Neurospora crassa arp-4, Actin-related protein 4

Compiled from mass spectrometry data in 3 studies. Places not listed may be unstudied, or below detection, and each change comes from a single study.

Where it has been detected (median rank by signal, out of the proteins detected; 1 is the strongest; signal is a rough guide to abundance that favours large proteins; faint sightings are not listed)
conidia — rank 840 of 3600 (1 study)
mycelium — rank 900 of 3600 (1 study)
cultured cells — rank 1400 of 3200 (2 studies, 1300 to 1500)